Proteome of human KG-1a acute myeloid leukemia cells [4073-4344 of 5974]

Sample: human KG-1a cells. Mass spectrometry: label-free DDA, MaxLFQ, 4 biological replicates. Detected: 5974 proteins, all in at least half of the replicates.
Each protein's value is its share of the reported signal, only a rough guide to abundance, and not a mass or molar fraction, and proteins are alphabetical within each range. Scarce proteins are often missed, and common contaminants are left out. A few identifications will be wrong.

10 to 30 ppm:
symbol	protein_id
ABCC4	O15439
ABI3	Q9P2A4
ACOT9	Q9Y305
ACTR10	Q9NZ32
ADAM17	P78536
AGPAT5	Q9NUQ2
AKAP11	Q9UKA4
ALG6	Q9Y672
APTX	Q7Z2E3
ARID4B	Q4LE39
ASCC1	Q8N9N2
ASDURF	L0R819
ATF2	P15336
ATP11C	Q8NB49
ATP1B1	P05026
ATP6AP1	Q15904
ATP6V0A1	Q93050
BAG4	O95429
BAIAP2	Q9UQB8
BANK1	Q8NDB2
BCKDK	O14874
BLOC1S3	Q6QNY0
BOLA3	Q53S33
BORCS7	Q96B45
BPHL	Q86WA6
BUB1	O43683
C1orf174	Q8IYL3
CAAP1	Q9H8G2
CACTIN	Q8WUQ7
CASP10	Q92851
CCDC134	Q9H6E4
CCDC90B	Q9GZT6
CD63	P08962
CD99L2	Q8TCZ2
CDAN1	Q8IWY9
CDC34	P49427
CDYL	Q9Y232
CENPM	Q9NSP4
CEP131	Q9UPN4
CEP85	Q6P2H3
CERS6	Q6ZMG9
CFAP298	P57076
CGAS	Q8N884
CHKA	P35790
CLP1	Q92989
CMAS	Q8NFW8
COA3	Q9Y2R0
COG5	Q9UP83
COX15	Q7KZN9
COX20	Q5RI15
CSNK1G2	P78368
CTSS	P25774
CYP20A1	Q6UW02
DAXX	Q9UER7
DCAF5	Q96JK2
DCTD	P32321
DCTN4	Q9UJW0
DENND1C	Q8IV53
DGAT1	O75907
DIPK2A	Q8NDZ4
DIS3L	Q8TF46
DNAAF10	Q96MX6
DOCK5	Q9H7D0
DTNBP1	Q96EV8
ECSIT	Q9BQ95
EDEM3	Q9BZQ6
ELP5	Q8TE02
ELP6	Q0PNE2
ENDOD1	O94919
EP300	Q09472
EPG5	Q9HCE0
ERCC1	P07992
ERCC5	P28715
ERI3	O43414
F8A1	P23610
FAM118B	Q9BPY3
FAM32A	Q9Y421
FASTKD5	Q7L8L6
FGFR1	P11362
FOXJ3	Q9UPW0
FOXK2	Q01167
FOXP1	Q9H334
FUCA1	P04066
FXR2	P51116
G3BP1	Q13283
GALNS	P34059
GAMT	Q14353
GEMIN6	Q8WXD5
GEMIN8	Q9NWZ8
GINS1	Q14691
GK/GK3	P32189
GLE1	Q53GS7
GLRX	P35754
GPAT4	Q86UL3
GPATCH11	Q8N954
GRK6	P43250
H1-4	P10412
H6PD	O95479
HACD2	Q6Y1H2
HAUS4	Q9H6D7
HDAC3	O15379
HDAC4	P56524
HLA-E	P13747
HSPA13	P48723
IBA57	Q5T440
IGF2BP1	Q9NZI8
IGFBP7	Q16270
IGLL1	P15814
IL17RA	Q96F46
INIP	Q9NRY2
INPP1	P49441
INTS10	Q9NVR2
INTS11	Q5TA45
INTS12	Q96CB8
INTS8	Q75QN2
ITM2C	Q9NQX7
ITPRID2	P28290
ITPRIP	Q8IWB1
JCHAIN	P01591
KDM3A	Q9Y4C1
KHNYN	O15037
KIAA2013	Q8IYS2
KTI12	Q96EK9
LACTB	P83111
LIMD2	Q9BT23
LLPH	Q9BRT6
LMCD1	Q9NZU5
LPP	Q93052
LY75	O60449
MACROH2A2	Q9P0M6
MAN1A1	P33908
MAP3K20	Q9NYL2
MAP4K2	Q12851
MBD1	Q9UIS9
MBP	P02686
MED15	Q96RN5
MED4	Q9NPJ6
MED8	Q96G25
MEIS1	O00470
METTL14	Q9HCE5
MIER1	Q8N108
MKLN1	Q9UL63
MMTAG2	Q9BU76
MON2	Q7Z3U7
MRM1	Q6IN84
MRM3	Q9HC36
MROH1	Q8NDA8
MRPS33	Q9Y291
MT-ND5	P03915
MTF2	Q9Y483
MVK	Q03426
MXRA7	P84157
MYEF2	Q9P2K5
N4BP1	O75113
NAA20	P61599
NAA30	Q147X3
NCEH1	Q6PIU2
NCOA7	Q8NI08
NEDD1	Q8NHV4
NFKBIE	O00221
NFYB	P25208
NFYC	Q13952
NMNAT1	Q9HAN9
NRBF2	Q96F24
NSMCE1	Q8WV22
NUDT15	Q9NV35
NUDT16	Q96DE0
OAS2	P29728
OTUD4	Q01804
OVCA2	Q8WZ82
PAK4	O96013
PAN3	Q58A45
PARP2	Q9UGN5
PARVB	Q9HBI1
PAXIP1	Q6ZW49
PCDH10	Q9P2E7
PDK1	Q15118
PDRG1	Q9NUG6
PDXP	Q96GD0
PEX5	P50542
PHF8	Q9UPP1
PHKG2	P15735
PIGU	Q9H490
PINX1	Q96BK5
PIP5K1A	Q99755
PLEKHA2	Q9HB19
PLEKHF1	Q96S99
PLEKHG3	A1L390
PMS2	P54278
POGLUT1	Q8NBL1
POLR3D	P05423
PPP1R21	Q6ZMI0
PPP2R5A	Q15172
PPP3CB	P16298
RABGGTB	P53611
RAP1A	P62834
RBM15B	Q8NDT2
RCOR3	Q9P2K3
RFK	Q969G6
RINT1	Q6NUQ1
RNF169	Q8NCN4
RPF1	Q9H9Y2
RPP38	P78345
RPS6KB2	Q9UBS0
RRAGC	Q9HB90
RSL24D1	Q9UHA3
RYBP	Q8N488
SCAMP4	Q969E2
SDR39U1	Q9NRG7
SEC61G	P60059
SERINC1	Q9NRX5
SIRT5	Q9NXA8
SLC20A1	Q8WUM9
SLC27A4	Q6P1M0
SLC33A1	O00400
SLC35B2	Q8TB61
SLC38A10	Q9HBR0
SLC39A11	Q8N1S5
SMG7	Q92540
SMG8	Q8ND04
SMG9	Q9H0W8
SMIM12	Q96EX1
SMYD3	Q9H7B4
SPAST	Q9UBP0
SPECC1	Q5M775
SPECC1L	Q69YQ0
SSBP3	Q9BWW4
SSNA1	O43805
STAM2	O75886
STK3	Q13188
SUFU	Q9UMX1
SUPT4H1	P63272
SYVN1	Q86TM6
TBC1D10B	Q4KMP7
TBCC	Q15814
TDRD3	Q9H7E2
TGFB1	P01137
THAP12	O43422
TIMM21	Q9BVV7
TMEM161A	Q9NX61
TMEM179B	Q7Z7N9
TMEM41A	Q96HV5
TMEM63A	O94886
TOLLIP	Q9H0E2
TRAPPC11	Q7Z392
TRAPPC12	Q8WVT3
TRAPPC4	Q9Y296
TRIM5	Q9C035
TRIM56	Q9BRZ2
TRUB1	Q8WWH5
TRUB2	O95900
TSC2	P49815
TTC17	Q96AE7
TTI2	Q6NXR4
TUT7	Q5VYS8
TYK2	P29597
UBAC2	Q8NBM4
UBE2D1/UBE2D4	P51668
UIMC1	Q96RL1
UQCC1	Q9NVA1
UQCC2	Q9BRT2
URM1	Q9BTM9
USP3	Q9Y6I4
VAMP7	P51809
VPS53	Q5VIR6
WARS2	Q9UGM6
WDR4	P57081
WDR76	Q9H967
YDJC	A8MPS7
ZFAND3	Q9H8U3
ZNF280C	Q8ND82
ZNF281	Q9Y2X9